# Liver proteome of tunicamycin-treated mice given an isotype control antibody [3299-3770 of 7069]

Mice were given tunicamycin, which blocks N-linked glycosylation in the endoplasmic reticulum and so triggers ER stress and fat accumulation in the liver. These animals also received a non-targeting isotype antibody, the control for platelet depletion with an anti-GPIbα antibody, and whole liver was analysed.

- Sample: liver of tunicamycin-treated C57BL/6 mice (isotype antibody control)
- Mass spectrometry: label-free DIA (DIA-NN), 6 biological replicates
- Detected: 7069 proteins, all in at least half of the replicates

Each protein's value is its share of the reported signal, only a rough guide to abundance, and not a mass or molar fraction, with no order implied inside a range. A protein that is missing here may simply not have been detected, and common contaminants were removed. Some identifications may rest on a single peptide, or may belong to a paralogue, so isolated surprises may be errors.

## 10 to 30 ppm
{"Gene name": "Aamdc", "Accession": "Q8R0P4"}
{"Gene name": "Aars2", "Accession": "Q14CH7"}
{"Gene name": "Abhd12", "Accession": "Q99LR1"}
{"Gene name": "Abhd5", "Accession": "Q9DBL9"}
{"Gene name": "Adam10", "Accession": "O35598"}
{"Gene name": "Add3", "Accession": "Q9QYB5"}
{"Gene name": "Adipoq", "Accession": "Q60994"}
{"Gene name": "Adtrp", "Accession": "Q8C138"}
{"Gene name": "Ago3/Ago2/Ago1", "Accession": "Q8CJF9"}
{"Gene name": "Aif1", "Accession": "O70200"}
{"Gene name": "Aifm2", "Accession": "Q8BUE4"}
{"Gene name": "Akap8", "Accession": "Q9DBR0"}
{"Gene name": "Akt1/Akt2/Akt3", "Accession": "P31750"}
{"Gene name": "Alg9", "Accession": "Q8VDI9"}
{"Gene name": "Alkbh5", "Accession": "Q3TSG4"}
{"Gene name": "Alkbh6", "Accession": "Q8K2U2"}
{"Gene name": "Amdhd2", "Accession": "Q8JZV7"}
{"Gene name": "Angpt1", "Accession": "O08538"}
{"Gene name": "Ankzf1", "Accession": "Q80UU1"}
{"Gene name": "Anp32e", "Accession": "P97822"}
{"Gene name": "Ap3s1", "Accession": "Q9DCR2"}
{"Gene name": "Apobr", "Accession": "Q8VBT6"}
{"Gene name": "Apom", "Accession": "Q9Z1R3"}
{"Gene name": "Arap1", "Accession": "Q4LDD4"}
{"Gene name": "Arhgef1", "Accession": "Q61210"}
{"Gene name": "Arih2", "Accession": "Q9Z1K6"}
{"Gene name": "Arpin", "Accession": "Q9D0A3"}
{"Gene name": "Ascc1", "Accession": "Q9D8Z1"}
{"Gene name": "Ascc2", "Accession": "Q91WR3"}
{"Gene name": "Atp2b1/Atp2b2", "Accession": "G5E829"}
{"Gene name": "Bag5", "Accession": "Q8CI32"}
{"Gene name": "Baiap2", "Accession": "Q8BKX1"}
{"Gene name": "Bcap29", "Accession": "Q61334"}
{"Gene name": "Bcas2", "Accession": "Q9D287"}
{"Gene name": "Bdh2", "Accession": "Q8JZV9"}
{"Gene name": "Bhmt2", "Accession": "Q91WS4"}
{"Gene name": "Bloc1s4", "Accession": "Q8VED2"}
{"Gene name": "Bnip3l", "Accession": "Q9Z2F7"}
{"Gene name": "Bri3bp", "Accession": "Q8BXV2"}
{"Gene name": "Brox", "Accession": "Q8K2Q7"}
{"Gene name": "Carm1", "Accession": "Q9WVG6"}
{"Gene name": "Cars2", "Accession": "Q8BYM8"}
{"Gene name": "Cbx3", "Accession": "P23198"}
{"Gene name": "Ccdc43", "Accession": "Q9CR29"}
{"Gene name": "Ccz1", "Accession": "Q8C1Y8"}
{"Gene name": "Cd44", "Accession": "P15379"}
{"Gene name": "Cd5l", "Accession": "Q9QWK4"}
{"Gene name": "Cdc42ep1", "Accession": "Q91W92"}
{"Gene name": "Cdc42ep4", "Accession": "Q9JM96"}
{"Gene name": "Cdc73", "Accession": "Q8JZM7"}
{"Gene name": "Cdk11b", "Accession": "P24788"}
{"Gene name": "Cdk5", "Accession": "P49615"}
{"Gene name": "Cenpv", "Accession": "Q9CXS4"}
{"Gene name": "Cep350", "Accession": "E9Q309"}
{"Gene name": "Chd4", "Accession": "Q6PDQ2"}
{"Gene name": "Chd5/Chd4", "Accession": "A2A8L1"}
{"Gene name": "Chid1", "Accession": "Q922Q9"}
{"Gene name": "Clcc1", "Accession": "Q99LI2"}
{"Gene name": "Clec3b", "Accession": "P43025"}
{"Gene name": "Clptm1", "Accession": "Q8VBZ3"}
{"Gene name": "Cnrip1", "Accession": "Q5M8N0"}
{"Gene name": "Cog2", "Accession": "Q921L5"}
{"Gene name": "Cog4", "Accession": "Q8R1U1"}
{"Gene name": "Cog5", "Accession": "Q8C0L8"}
{"Gene name": "Col1a1", "Accession": "P11087"}
{"Gene name": "Commd4", "Accession": "Q9CQ02"}
{"Gene name": "Commd5", "Accession": "Q8R395"}
{"Gene name": "Commd7", "Accession": "Q8BG94"}
{"Gene name": "Comtd1", "Accession": "Q8BIG7"}
{"Gene name": "Cox15", "Accession": "Q8BJ03"}
{"Gene name": "Cox16", "Accession": "Q9CR63"}
{"Gene name": "Cox17", "Accession": "P56394"}
{"Gene name": "Cpsf1", "Accession": "Q9EPU4"}
{"Gene name": "Cpsf3", "Accession": "Q9QXK7"}
{"Gene name": "Cpsf4", "Accession": "Q8BQZ5"}
{"Gene name": "Crls1", "Accession": "Q80ZM8"}
{"Gene name": "Csnk1d/Csnk1e", "Accession": "Q9DC28"}
{"Gene name": "Cstf1", "Accession": "Q99LC2"}
{"Gene name": "Cstf2", "Accession": "Q8BIQ5"}
{"Gene name": "Ctps2/Ctps1", "Accession": "P70303"}
{"Gene name": "Ctr9", "Accession": "Q62018"}
{"Gene name": "Cwf19l1", "Accession": "Q8CI33"}
{"Gene name": "Cybc1", "Accession": "Q3TYS2"}
{"Gene name": "Cyp2c55", "Accession": "Q9D816"}
{"Gene name": "Cyp3a25", "Accession": "O09158"}
{"Gene name": "Cyp3a41a", "Accession": "Q9JMA7"}
{"Gene name": "Cyp7a1", "Accession": "Q64505"}
{"Gene name": "Dab2", "Accession": "P98078"}
{"Gene name": "Dag1", "Accession": "Q62165"}
{"Gene name": "Dcn", "Accession": "P28654"}
{"Gene name": "Des", "Accession": "P31001"}
{"Gene name": "Dgat1", "Accession": "Q9Z2A7"}
{"Gene name": "Dhrs7", "Accession": "Q9CXR1"}
{"Gene name": "Diablo", "Accession": "Q9JIQ3"}
{"Gene name": "Dis3", "Accession": "Q9CSH3"}
{"Gene name": "Dis3l2", "Accession": "Q8CI75"}
{"Gene name": "Dlg4/Dlg1", "Accession": "Q62108"}
{"Gene name": "Dnajc10", "Accession": "Q9DC23"}
{"Gene name": "Dnajc19", "Accession": "Q9CQV7"}
{"Gene name": "Dnhd1/Tsen34/Akap8", "Accession": "D3Z2X2"}
{"Gene name": "Dnttip2", "Accession": "Q8R2M2"}
{"Gene name": "Dsg2", "Accession": "O55111"}
{"Gene name": "Dus3l", "Accession": "Q91XI1"}
{"Gene name": "Dxo", "Accession": "O70348"}
{"Gene name": "Dync1li2", "Accession": "Q6PDL0"}
{"Gene name": "Edem3", "Accession": "Q2HXL6"}
{"Gene name": "Eif2ak2", "Accession": "Q03963"}
{"Gene name": "Eipr1", "Accession": "Q8K0G5"}
{"Gene name": "Elp2", "Accession": "Q91WG4"}
{"Gene name": "Endod1", "Accession": "Q8C522"}
{"Gene name": "Epm2aip1", "Accession": "Q8VEH5"}
{"Gene name": "Ergic3", "Accession": "Q9CQE7"}
{"Gene name": "Esyt2", "Accession": "Q3TZZ7"}
{"Gene name": "Exoc3", "Accession": "Q6KAR6"}
{"Gene name": "Exoc4", "Accession": "O35382"}
{"Gene name": "Exosc9", "Accession": "Q9JHI7"}
{"Gene name": "F12", "Accession": "Q80YC5"}
{"Gene name": "Fabp7", "Accession": "P51880"}
{"Gene name": "Faim", "Accession": "Q9WUD8"}
{"Gene name": "Fam114a2", "Accession": "Q8VE88"}
{"Gene name": "Fermt3", "Accession": "Q8K1B8"}
{"Gene name": "Fhip2a", "Accession": "Q8CDM8"}
{"Gene name": "Fhl1", "Accession": "P97447"}
{"Gene name": "Fkbp9", "Accession": "Q9Z247"}
{"Gene name": "Flot2", "Accession": "Q60634"}
{"Gene name": "Fnta", "Accession": "Q61239"}
{"Gene name": "Fyttd1", "Accession": "Q91Z49"}
{"Gene name": "Gabarap", "Accession": "Q9DCD6"}
{"Gene name": "Gabarapl2", "Accession": "P60521"}
{"Gene name": "Galnt2", "Accession": "Q6PB93"}
{"Gene name": "Garnl3", "Accession": "Q3V0G7"}
{"Gene name": "Gas2", "Accession": "P11862"}
{"Gene name": "Gatad2a", "Accession": "Q8CHY6"}
{"Gene name": "Gatb", "Accession": "Q99JT1"}
{"Gene name": "Gatm", "Accession": "Q9D964"}
{"Gene name": "Gcc1", "Accession": "Q9D4H2"}
{"Gene name": "Gcc2", "Accession": "Q8CHG3"}
{"Gene name": "Gjb1", "Accession": "P28230"}
{"Gene name": "Glg1", "Accession": "Q61543"}
{"Gene name": "Gnb2", "Accession": "P62880"}
{"Gene name": "Gnl1", "Accession": "P36916"}
{"Gene name": "Gnl2", "Accession": "Q99LH1"}
{"Gene name": "Golga5", "Accession": "Q9QYE6"}
{"Gene name": "Gpaa1", "Accession": "Q9WTK3"}
{"Gene name": "Gpat3", "Accession": "Q8C0N2"}
{"Gene name": "Grb7", "Accession": "Q03160"}
{"Gene name": "Grn", "Accession": "P28798"}
{"Gene name": "Gsk3b", "Accession": "Q9WV60"}
{"Gene name": "Gtf2f1", "Accession": "Q3THK3"}
{"Gene name": "Gtf2i", "Accession": "Q9ESZ8"}
{"Gene name": "Gtpbp1", "Accession": "O08582"}
{"Gene name": "Hexim1", "Accession": "Q8R409"}
{"Gene name": "Hk1", "Accession": "P17710"}
{"Gene name": "Hmox1", "Accession": "P14901"}
{"Gene name": "Hpgd", "Accession": "Q8VCC1"}
{"Gene name": "Hspa14", "Accession": "Q99M31"}
{"Gene name": "Hspb1", "Accession": "P14602"}
{"Gene name": "Ibtk", "Accession": "Q6ZPR6"}
{"Gene name": "Igfbp7", "Accession": "Q61581"}
{"Gene name": "Ighv1-62-3/Ighv1-72", "Accession": "P01754"}
{"Gene name": "Igkv7-33", "Accession": "P01632"}
{"Gene name": "Ikbkg", "Accession": "O88522"}
{"Gene name": "Inpp5f", "Accession": "Q8CDA1"}
{"Gene name": "Iqgap1", "Accession": "Q9JKF1"}
{"Gene name": "Irf2bp2", "Accession": "E9Q1P8"}
{"Gene name": "Itm2b", "Accession": "O89051"}
{"Gene name": "Iws1", "Accession": "Q8C1D8"}
{"Gene name": "Kalrn", "Accession": "A2CG49"}
{"Gene name": "Kcnrg", "Accession": "Q2TUM3"}
{"Gene name": "Kdelr1/Kdelr2", "Accession": "Q99JH8"}
{"Gene name": "Kif13a", "Accession": "Q9EQW7"}
{"Gene name": "Klhdc4", "Accession": "Q921I2"}
{"Gene name": "Kpna2", "Accession": "P52293"}
{"Gene name": "Ktn1", "Accession": "Q61595"}
{"Gene name": "Lad1", "Accession": "P57016"}
{"Gene name": "Lama5", "Accession": "Q61001"}
{"Gene name": "Lancl2", "Accession": "Q9JJK2"}
{"Gene name": "Ldlr", "Accession": "P35951"}
{"Gene name": "Lemd3", "Accession": "Q9WU40"}
{"Gene name": "Lgals3", "Accession": "P16110"}
{"Gene name": "Lias", "Accession": "Q99M04"}
{"Gene name": "Limd1", "Accession": "Q9QXD8"}
{"Gene name": "Llgl2", "Accession": "Q3TJ91"}
{"Gene name": "Lmnb2", "Accession": "P21619"}
{"Gene name": "Lnpk", "Accession": "Q7TQ95"}
{"Gene name": "Lpin1", "Accession": "Q91ZP3"}
{"Gene name": "Lrrc1", "Accession": "Q80VQ1"}
{"Gene name": "Lrrc57", "Accession": "Q9D1G5"}
{"Gene name": "Lrrfip2", "Accession": "Q91WK0"}
{"Gene name": "Lsr", "Accession": "Q99KG5"}
{"Gene name": "Lyve1", "Accession": "Q8BHC0"}
{"Gene name": "Macroh2a1", "Accession": "Q9QZQ8"}
{"Gene name": "Maged1", "Accession": "Q9QYH6"}
{"Gene name": "Mapre3", "Accession": "Q6PER3"}
{"Gene name": "Marcksl1", "Accession": "P28667"}
{"Gene name": "Mbnl2", "Accession": "Q8C181"}
{"Gene name": "Mboat7", "Accession": "Q8CHK3"}
{"Gene name": "Mcm4", "Accession": "P49717"}
{"Gene name": "Mcrip1", "Accession": "Q3UGS4"}
{"Gene name": "Mcur1", "Accession": "Q9CXD6"}
{"Gene name": "Mfn2", "Accession": "Q80U63"}
{"Gene name": "Micos13", "Accession": "Q8R404"}
{"Gene name": "Mif4gd", "Accession": "Q3UBZ5"}
{"Gene name": "Miga2", "Accession": "Q8BK03"}
{"Gene name": "Minpp1", "Accession": "Q9Z2L6"}
{"Gene name": "Mmgt1", "Accession": "Q8K273"}
{"Gene name": "Mms19", "Accession": "Q9D071"}
{"Gene name": "Mob2", "Accession": "Q8VI63"}
{"Gene name": "Mob4", "Accession": "Q6PEB6"}
{"Gene name": "Mpp1", "Accession": "P70290"}
{"Gene name": "Mpv17", "Accession": "P19258"}
{"Gene name": "Mrpl30", "Accession": "Q9D7N6"}
{"Gene name": "Mrpl32", "Accession": "Q9DCI9"}
{"Gene name": "Mrpl33", "Accession": "Q9CQP0"}
{"Gene name": "Mrpl54", "Accession": "Q9CPW3"}
{"Gene name": "Mrpl55", "Accession": "Q9CZ83"}
{"Gene name": "Mrpl57", "Accession": "Q9CQF8"}
{"Gene name": "Msi2", "Accession": "Q920Q6"}
{"Gene name": "Mta1/Mta3/Mta2", "Accession": "Q8K4B0"}
{"Gene name": "Mtfp1", "Accession": "Q9CRB8"}
{"Gene name": "Mtmr10", "Accession": "Q7TPM9"}
{"Gene name": "Mtpap", "Accession": "Q9D0D3"}
{"Gene name": "Mvb12a", "Accession": "Q78HU3"}
{"Gene name": "Myof", "Accession": "Q69ZN7"}
{"Gene name": "Naa30", "Accession": "Q8CES0"}
{"Gene name": "Nadk", "Accession": "P58058"}
{"Gene name": "Nat10", "Accession": "Q8K224"}
{"Gene name": "Nat9", "Accession": "Q3UG98"}
{"Gene name": "Ncbp2", "Accession": "Q9CQ49"}
{"Gene name": "Ncbp3", "Accession": "Q8BZR9"}
{"Gene name": "Ncstn", "Accession": "P57716"}
{"Gene name": "Ndrg1", "Accession": "Q62433"}
{"Gene name": "Ndufaf7", "Accession": "Q9CWG8"}
{"Gene name": "Necap2", "Accession": "Q9D1J1"}
{"Gene name": "Nedd8", "Accession": "P29595"}
{"Gene name": "Nemf", "Accession": "Q8CCP0"}
{"Gene name": "Nhsl3", "Accession": "A2A7S8"}
{"Gene name": "Niban1", "Accession": "Q3UW53"}
{"Gene name": "Nmnat1", "Accession": "Q9EPA7"}
{"Gene name": "Nob1", "Accession": "Q8BW10"}
{"Gene name": "Npc1", "Accession": "O35604"}
{"Gene name": "Nrbf2", "Accession": "Q8VCQ3"}
{"Gene name": "Nt5dc3", "Accession": "Q3UHB1"}
{"Gene name": "Nt5e", "Accession": "Q61503"}
{"Gene name": "Nub1", "Accession": "P54729"}
{"Gene name": "Nubpl", "Accession": "Q9CWD8"}
{"Gene name": "Nudt3", "Accession": "Q9JI46"}
{"Gene name": "Nufip2", "Accession": "Q5F2E7"}
{"Gene name": "Numa1", "Accession": "E9Q7G0"}
{"Gene name": "Numbl", "Accession": "O08919"}
{"Gene name": "Nupr1", "Accession": "Q9WTK0"}
{"Gene name": "Oasl1", "Accession": "Q8VI94"}
{"Gene name": "Ormdl2", "Accession": "Q9CQZ0"}
{"Gene name": "Osbpl9", "Accession": "A2A8Z1"}
{"Gene name": "Otud4", "Accession": "B2RRE7"}
{"Gene name": "Otulin", "Accession": "Q3UCV8"}
{"Gene name": "Oxct1", "Accession": "Q9D0K2"}
{"Gene name": "Oxr1", "Accession": "Q4KMM3"}
{"Gene name": "P01680", "Accession": "P01680"}
{"Gene name": "P01796", "Accession": "P01796"}
{"Gene name": "P01806", "Accession": "P01806"}
{"Gene name": "Paf1", "Accession": "Q8K2T8"}
{"Gene name": "Pak3/Pak2", "Accession": "Q61036"}
{"Gene name": "Pdcd2", "Accession": "P46718"}
{"Gene name": "Pdcl", "Accession": "Q9DBX2"}
{"Gene name": "Pelo", "Accession": "Q80X73"}
{"Gene name": "Pes1", "Accession": "Q9EQ61"}
{"Gene name": "Pex13", "Accession": "Q9D0K1"}
{"Gene name": "Pex19", "Accession": "Q8VCI5"}
{"Gene name": "Pex6", "Accession": "Q99LC9"}
{"Gene name": "Pgam5", "Accession": "Q8BX10"}
{"Gene name": "Phf5a", "Accession": "P83870"}
{"Gene name": "Phykpl", "Accession": "Q8R1K4"}
{"Gene name": "Pi4ka", "Accession": "E9Q3L2"}
{"Gene name": "Pigr", "Accession": "O70570"}
{"Gene name": "Pigt", "Accession": "Q8BXQ2"}
{"Gene name": "Pik3c2a", "Accession": "Q61194"}
{"Gene name": "Pip4k2b", "Accession": "Q80XI4"}
{"Gene name": "Pisd", "Accession": "Q8BSF4"}
{"Gene name": "Plcb3", "Accession": "P51432"}
{"Gene name": "Plcg1", "Accession": "Q62077"}
{"Gene name": "Plec", "Accession": "Q9QXS1"}
{"Gene name": "Plekhf2", "Accession": "Q91WB4"}
{"Gene name": "Plpp3", "Accession": "Q99JY8"}
{"Gene name": "Plrg1", "Accession": "Q922V4"}
{"Gene name": "Pnkp", "Accession": "Q9JLV6"}
{"Gene name": "Pnpla8", "Accession": "Q8K1N1"}
{"Gene name": "Poldip3", "Accession": "Q8BG81"}
{"Gene name": "Polr1c", "Accession": "P52432"}
{"Gene name": "Polr2a", "Accession": "P08775"}
{"Gene name": "Polr2b", "Accession": "Q8CFI7"}
{"Gene name": "Polr2e", "Accession": "Q80UW8"}
{"Gene name": "Ppp1cc", "Accession": "P63087"}
{"Gene name": "Ppp1r12c", "Accession": "Q3UMT1"}
{"Gene name": "Ppp1r21", "Accession": "Q3TDD9"}
{"Gene name": "Ppp2r2d", "Accession": "Q925E7"}
{"Gene name": "Ppp4r2", "Accession": "Q0VGB7"}
{"Gene name": "Ppp4r3a/Ppp4r3b", "Accession": "Q6P2K6"}
{"Gene name": "Prkra", "Accession": "Q9WTX2"}
{"Gene name": "Prmt3", "Accession": "Q922H1"}
{"Gene name": "Prpf39", "Accession": "Q8K2Z2"}
{"Gene name": "Psmg2", "Accession": "Q9EST4"}
{"Gene name": "Ptbp2", "Accession": "Q91Z31"}
{"Gene name": "Ptdss1", "Accession": "Q99LH2"}
{"Gene name": "Pten", "Accession": "O08586"}
{"Gene name": "Ptgs1", "Accession": "P22437"}
{"Gene name": "Ptk2", "Accession": "P34152"}
{"Gene name": "Ptk2b", "Accession": "Q9QVP9"}
{"Gene name": "Ptp4a2/Ptp4a1", "Accession": "O70274"}
{"Gene name": "Pus1", "Accession": "Q9WU56"}
{"Gene name": "Pwp1", "Accession": "Q99LL5"}
{"Gene name": "Q8C5K5", "Accession": "Q8C5K5"}
{"Gene name": "Q9CYS6", "Accession": "Q9CYS6"}
{"Gene name": "Q9D9H8", "Accession": "Q9D9H8"}
{"Gene name": "Qpctl", "Accession": "Q8BH73"}
{"Gene name": "Qrich1", "Accession": "Q3UA37"}
{"Gene name": "Qrsl1", "Accession": "Q9CZN8"}
{"Gene name": "Qtrt1", "Accession": "Q9JMA2"}
{"Gene name": "Rab3gap1", "Accession": "Q80UJ7"}
{"Gene name": "Rab3gap2", "Accession": "Q8BMG7"}
{"Gene name": "Rab43", "Accession": "Q8CG50"}
{"Gene name": "Rab4b", "Accession": "Q91ZR1"}
{"Gene name": "Rabep1", "Accession": "O35551"}
{"Gene name": "Rabif", "Accession": "Q91X96"}
{"Gene name": "Rae1", "Accession": "Q8C570"}
{"Gene name": "Ralbp1", "Accession": "Q62172"}
{"Gene name": "Ranbp10", "Accession": "Q6VN19"}
{"Gene name": "Ranbp9", "Accession": "P69566"}
{"Gene name": "Rap1gds1", "Accession": "E9Q912"}
{"Gene name": "Raver1", "Accession": "Q9CW46"}
{"Gene name": "Rbm10", "Accession": "Q99KG3"}
{"Gene name": "Rbm12", "Accession": "Q8R4X3"}
{"Gene name": "Rbm22", "Accession": "Q8BHS3"}
{"Gene name": "Rbm26", "Accession": "Q6NZN0"}
{"Gene name": "Rbm42", "Accession": "Q91V81"}
{"Gene name": "Rbsn", "Accession": "Q80Y56"}
{"Gene name": "Rcc1l", "Accession": "Q9CYF5"}
{"Gene name": "Rcn2", "Accession": "Q8BP92"}
{"Gene name": "Rdh13", "Accession": "Q8CEE7"}
{"Gene name": "Rdh14", "Accession": "Q9ERI6"}
{"Gene name": "Renbp", "Accession": "P82343"}
{"Gene name": "Retreg3", "Accession": "Q9CQV4"}
{"Gene name": "Rhbdd1", "Accession": "Q8BHC7"}
{"Gene name": "Rnf121", "Accession": "Q8R1Z9"}
{"Gene name": "Rnf14", "Accession": "Q9JI90"}
{"Gene name": "Rnf185", "Accession": "Q91YT2"}
{"Gene name": "Rnf213", "Accession": "E9Q555"}
{"Gene name": "Rpia", "Accession": "P47968"}
{"Gene name": "Rpp25l", "Accession": "Q99JH1"}
{"Gene name": "Rpp30", "Accession": "O88796"}
{"Gene name": "Rps6kb2", "Accession": "Q9Z1M4"}
{"Gene name": "Rpusd2", "Accession": "Q149F1"}
{"Gene name": "Rraga", "Accession": "Q80X95"}
{"Gene name": "Rrp12", "Accession": "Q6P5B0"}
{"Gene name": "Rtf1", "Accession": "A2AQ19"}
{"Gene name": "Rufy3", "Accession": "Q9D394"}
{"Gene name": "Sart1", "Accession": "Q9Z315"}
{"Gene name": "Sco1", "Accession": "Q5SUC9"}
{"Gene name": "Sdf4", "Accession": "Q61112"}
{"Gene name": "Seh1l", "Accession": "Q8R2U0"}
{"Gene name": "Serpinb1a", "Accession": "Q9D154"}
{"Gene name": "Sf3b6", "Accession": "P59708"}
{"Gene name": "Sft2d2", "Accession": "Q8VD57"}
{"Gene name": "Sh3bgrl2", "Accession": "Q8BG73"}
{"Gene name": "Shc1", "Accession": "P98083"}
{"Gene name": "Shfl", "Accession": "Q8CAK3"}
{"Gene name": "Shroom2", "Accession": "A2ALU4"}
{"Gene name": "Sil1", "Accession": "Q9EPK6"}
{"Gene name": "Sirt3", "Accession": "Q8R104"}
{"Gene name": "Slc25a23", "Accession": "Q6GQS1"}
{"Gene name": "Slc27a4", "Accession": "Q91VE0"}
{"Gene name": "Slc35b2", "Accession": "Q91ZN5"}
{"Gene name": "Slc35f6", "Accession": "Q8VE96"}
{"Gene name": "Slc39a4", "Accession": "Q78IQ7"}
{"Gene name": "Slc39a7", "Accession": "Q31125"}
{"Gene name": "Slc4a4", "Accession": "O88343"}
{"Gene name": "Sltm", "Accession": "Q8CH25"}
{"Gene name": "Smarcc1/Smarcc2", "Accession": "P97496"}
{"Gene name": "Smarcc2", "Accession": "Q6PDG5"}
{"Gene name": "Snupn", "Accession": "Q80W37"}
{"Gene name": "Snx15", "Accession": "Q91WE1"}
{"Gene name": "Sorbs3", "Accession": "Q9R1Z8"}
{"Gene name": "Spg21", "Accession": "Q9CQC8"}
{"Gene name": "Spryd7", "Accession": "Q3TFQ1"}
{"Gene name": "Sptb/Sptbn1", "Accession": "P15508"}
{"Gene name": "Srpk1", "Accession": "O70551"}
{"Gene name": "Srpk2/Srpk1/Srpk3", "Accession": "O54781"}
{"Gene name": "Ssu72", "Accession": "Q9CY97"}
{"Gene name": "Stab1", "Accession": "Q8R4Y4"}
{"Gene name": "Stab2", "Accession": "Q8R4U0"}
{"Gene name": "Stam", "Accession": "P70297"}
{"Gene name": "Stam2/Stam", "Accession": "O88811"}
{"Gene name": "Stat2", "Accession": "Q9WVL2"}
{"Gene name": "Stk26/Stk24", "Accession": "Q99JT2"}
{"Gene name": "Stk38", "Accession": "Q91VJ4"}
{"Gene name": "Stx17", "Accession": "Q9D0I4"}
{"Gene name": "Stx8", "Accession": "O88983"}
{"Gene name": "Stxbp2", "Accession": "Q64324"}
{"Gene name": "Sumf2", "Accession": "Q8BPG6"}
{"Gene name": "Sumo1", "Accession": "P63166"}
{"Gene name": "Supt6h", "Accession": "Q62383"}
{"Gene name": "Tap1", "Accession": "P21958"}
{"Gene name": "Tapbpl", "Accession": "Q8VD31"}
{"Gene name": "Tbc1d17", "Accession": "Q8BYH7"}
{"Gene name": "Tbc1d9b", "Accession": "Q5SVR0"}
{"Gene name": "Tbcd", "Accession": "Q8BYA0"}
{"Gene name": "Tbce", "Accession": "Q8CIV8"}
{"Gene name": "Tcof1", "Accession": "O08784"}
{"Gene name": "Tcp11l1", "Accession": "Q8BTG3"}
{"Gene name": "Tex2", "Accession": "Q6ZPJ0"}
{"Gene name": "Thbs1", "Accession": "P35441"}
{"Gene name": "Thoc2", "Accession": "B1AZI6"}
{"Gene name": "Thoc3", "Accession": "Q8VE80"}
{"Gene name": "Thumpd3", "Accession": "P97770"}
{"Gene name": "Tigar", "Accession": "Q8BZA9"}
{"Gene name": "Tmem177", "Accession": "Q8BPE4"}
{"Gene name": "Tmem263", "Accession": "Q9DAM7"}
{"Gene name": "Tom1l2", "Accession": "Q5SRX1"}
{"Gene name": "Trappc1", "Accession": "Q5NCF2"}
{"Gene name": "Trappc12", "Accession": "Q8K2L8"}
{"Gene name": "Trappc2", "Accession": "Q9CQP2"}
{"Gene name": "Trappc6b", "Accession": "Q9D289"}
{"Gene name": "Triobp", "Accession": "Q99KW3"}
{"Gene name": "Trir", "Accession": "Q9D735"}
{"Gene name": "Trmt1", "Accession": "Q3TX08"}
{"Gene name": "Trmu", "Accession": "Q9DAT5"}
{"Gene name": "Trps1", "Accession": "Q925H1"}
{"Gene name": "Tspan31", "Accession": "Q9CQ88"}
{"Gene name": "Tspan9", "Accession": "Q8BJU2"}
{"Gene name": "Tsr1", "Accession": "Q5SWD9"}
{"Gene name": "Tubal3", "Accession": "Q3UX10"}
{"Gene name": "Txndc15", "Accession": "Q6P6J9"}
{"Gene name": "Txnl4a", "Accession": "P83877"}
{"Gene name": "Tyw1", "Accession": "Q8BJM7"}
{"Gene name": "Uba6", "Accession": "Q8C7R4"}
{"Gene name": "Ubap2", "Accession": "Q91VX2"}
{"Gene name": "Ube2g2", "Accession": "P60605"}
{"Gene name": "Ube2j1", "Accession": "Q9JJZ4"}
{"Gene name": "Ubl3", "Accession": "Q9Z2M6"}
{"Gene name": "Ubr3", "Accession": "Q5U430"}
{"Gene name": "Ubxn6", "Accession": "Q99PL6"}
{"Gene name": "Ugt1a7", "Accession": "Q6ZQM8"}
{"Gene name": "Uqcrh", "Accession": "P99028"}
{"Gene name": "Usp16", "Accession": "Q99LG0"}
{"Gene name": "Usp19", "Accession": "Q3UJD6"}
{"Gene name": "Vamp3/Vamp2", "Accession": "P63024"}
{"Gene name": "Vars2", "Accession": "Q3U2A8"}
{"Gene name": "Vcpip1", "Accession": "Q8CDG3"}
{"Gene name": "Vma21", "Accession": "Q78T54"}
{"Gene name": "Vma22", "Accession": "Q8VE99"}
{"Gene name": "Vps11", "Accession": "Q91W86"}
{"Gene name": "Vps13c", "Accession": "Q8BX70"}
{"Gene name": "Vps16", "Accession": "Q920Q4"}
{"Gene name": "Vps33a", "Accession": "Q9D2N9"}
{"Gene name": "Vps35l", "Accession": "Q8BWQ6"}
{"Gene name": "Vps45", "Accession": "P97390"}
{"Gene name": "Washc5", "Accession": "Q8C2E7"}
{"Gene name": "Wbp11", "Accession": "Q923D5"}
{"Gene name": "Wdr11", "Accession": "Q8K1X1"}
{"Gene name": "Wdr13", "Accession": "Q91V09"}
{"Gene name": "Wdr26", "Accession": "Q8C6G8"}
{"Gene name": "Wdr5", "Accession": "P61965"}
{"Gene name": "Xiap", "Accession": "Q60989"}
{"Gene name": "Xrcc6", "Accession": "P23475"}
{"Gene name": "Yes1", "Accession": "Q04736"}
{"Gene name": "Yipf4", "Accession": "Q8C407"}
{"Gene name": "Zc3h11a", "Accession": "Q6NZF1"}
{"Gene name": "Zc3h18", "Accession": "Q0P678"}
{"Gene name": "Zfpl1", "Accession": "Q9DB43"}
{"Gene name": "Zfr", "Accession": "O88532"}
{"Gene name": "Znfx1", "Accession": "Q8R151"}
{"Gene name": "Znrf2", "Accession": "Q71FD5"}